Danio rerio retsat – All-trans-retinol 13,14-reductase [Q5BLE8]

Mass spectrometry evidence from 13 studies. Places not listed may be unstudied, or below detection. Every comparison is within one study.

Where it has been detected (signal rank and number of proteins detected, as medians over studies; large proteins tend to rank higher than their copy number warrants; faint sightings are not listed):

gut; #110 of 480 (1 study)
brain; #160 of 800 (1 study)
liver; #330 of 3000 (2 studies, 310 to 360)
ventricle; #480 of 5000 (1 study)
atrium; #900 of 5300 (1 study)
heart atrium; #360 of 830 (1 study)
heart; #430 of 1200 (1 study)
PAC2 cells; #1500 of 6400 (1 study)
gastrointestinal tract; #1000 of 1700 (1 study)
sperm; #1800 of 4700 (1 study)
larva; #2100 of 6000 (1 study)
larval trunk; #3100 of 5700 (1 study)
embryo; #4000 of 7700 (1 study)